S-(1,2-Dicarboxyethyl)glutathione

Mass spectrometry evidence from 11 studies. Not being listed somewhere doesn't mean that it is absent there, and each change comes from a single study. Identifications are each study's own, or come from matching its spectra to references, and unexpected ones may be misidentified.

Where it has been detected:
skeletal muscle (Bos taurus)  2 studies
right ventricle (Rattus norvegicus)  2 studies
fallopian tube epithelial cells (Homo sapiens)  1 study
UOK262 cells (Homo sapiens)  1 study
prostate tumor xenograft (Homo sapiens with Mus musculus)  1 study
fetal brain (Mus musculus)  1 study
fetal heart (Mus musculus)  1 study
fetal liver (Mus musculus)  1 study
placenta (Mus musculus)  1 study
heart (Mus musculus)  1 study
colon mucosa (Mus musculus)  1 study
cultured cells (Saccharomyces cerevisiae)  1 study

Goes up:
monocrotaline with vehicle vs control [right ventricular free wall of adult male rats]: 4.9x (n=10)

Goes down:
SC144 vs vehicle, both in monocrotaline rats [right ventricular free wall of adult male rats]: 3.6x (n=10)
pasture-finished vs grain-finished [cooked pectoralis profundus muscle of Black Angus cattle]: 3.8x (n=18)